## Slc37a4 Solute carrier family 37 member 4 in Rattus norvegicus

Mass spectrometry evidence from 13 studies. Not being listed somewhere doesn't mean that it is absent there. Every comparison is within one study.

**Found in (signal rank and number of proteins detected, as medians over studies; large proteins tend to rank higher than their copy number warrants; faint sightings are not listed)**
  kidney tubules	rank 610 of 5900 (1 study)
  glomerulus	rank 870 of 6200 (1 study)
  kidney	rank 1100 of 7600 (2 studies, 620 to 1500)
  liver microtissues	rank 460 of 880 (1 study)
  liver	rank 1100 of 4300 (4 studies, 970 to 1500)
  primary hepatocytes	rank 850 of 2200 (1 study)
  INS-1E cells	rank 2000 of 10000 (1 study)
  spinal cord	rank 3500 of 6900 (2 studies, 3100 to 3900)
  bone marrow mesenchymal stromal cells	rank 3800 of 7300 (1 study)

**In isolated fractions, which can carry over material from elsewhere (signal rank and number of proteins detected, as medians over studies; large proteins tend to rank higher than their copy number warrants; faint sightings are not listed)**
  liver, microsomes	rank 470 of 5400 (1 study)
  INS-1E cells, membranes	rank 820 of 9300 (1 study)
  INS-1E cells, nucleus	rank 2800 of 9300 (1 study)

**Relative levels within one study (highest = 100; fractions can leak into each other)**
  fractions of INS-1E cells: membranes 100, whole 34, nucleus 22

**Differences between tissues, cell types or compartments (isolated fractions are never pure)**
  Rattus norvegicus INS-1E cells; membrane fraction vs total lysate: 2.4× higher (n=3)
  Rattus norvegicus INS-1E cells; nucleus vs total lysate: 1.6× lower (n=3)
  Rattus norvegicus; tubules vs glomeruli, after ex vivo perifusion: 2.1× higher (n=3)